**Prdx1l1 Peroxiredoxin-1, Rattus norvegicus**

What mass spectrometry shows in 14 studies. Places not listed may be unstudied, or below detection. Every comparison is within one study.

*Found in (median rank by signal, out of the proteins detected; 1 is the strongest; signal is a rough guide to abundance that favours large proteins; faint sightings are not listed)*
  Sertoli cells — no. 11 of 4400 (1 study)
  NR8383 cells — no. 32 of 6000 (1 study)
  spermatocytes — no. 28 of 4300 (1 study)
  spermatids — no. 32 of 4200 (1 study)
  INS-1E cells — no. 64 of 10000 (1 study)
  liver microtissues — no. 31 of 880 (1 study)
  trigeminal ganglion — no. 110 of 4800 (1 study)
  neurointermediate lobe of pituitary — no. 210 of 7400 (2 studies, 170 to 250)
  skin — no. 69 of 780 (1 study)
  R28 cells — no. 240 of 4200 (1 study)
  periodontal ligament — no. 96 of 600 (1 study)

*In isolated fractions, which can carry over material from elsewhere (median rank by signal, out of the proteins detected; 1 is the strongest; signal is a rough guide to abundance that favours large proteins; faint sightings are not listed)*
  INS-1E cells, cytoplasm — no. 35 of 6800 (1 study)
  spleen, extracellular matrix extract — no. 83 of 480 (1 study)
  hippocampus, synaptosomes — no. 380 of 2100 (1 study)
  INS-1E cells, nucleus — no. 1300 of 9300 (1 study)
  INS-1E cells, membranes — no. 2000 of 9300 (1 study)
  L6 myoblasts, membranes — no. 1700 of 6200 (1 study)

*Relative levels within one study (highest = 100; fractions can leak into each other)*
  fractions of INS-1E cells: cytoplasm 100, whole 25, nucleus 2, membranes 1

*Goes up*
  7-day myotubes vs undifferentiated myoblasts — membrane-enriched fraction of rat L6 myoblast cell line differentiated into myotubes — 1.5× (n=3)

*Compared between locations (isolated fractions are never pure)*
  synaptic vesicle fraction vs synaptosome fraction — Rattus norvegicus brain — 5.2× lower (n=3)
  cytoplasm vs total lysate — Rattus norvegicus INS-1E cells — 2.8× higher (n=3)
  membrane fraction vs total lysate — Rattus norvegicus INS-1E cells — 35× lower (n=3)
  nucleus vs total lysate — Rattus norvegicus INS-1E cells — 13× lower (n=3)